Title: SYNE2 (Spectrin repeat containing nuclear envelope protein 2), Chlorocebus sabaeus

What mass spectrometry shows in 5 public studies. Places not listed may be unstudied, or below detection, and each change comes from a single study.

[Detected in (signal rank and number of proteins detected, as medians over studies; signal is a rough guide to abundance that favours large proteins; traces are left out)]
Vero E6 cells  #28 of 5100 (2 studies, 18 to 38)
Vero E6 cells (Chlorocebus sabaeus with Severe acute respiratory syndrome coronavirus 2)  #120 of 4300 (4 studies, 41 to 610)
COS-7 cells  #1700 of 7900 (1 study)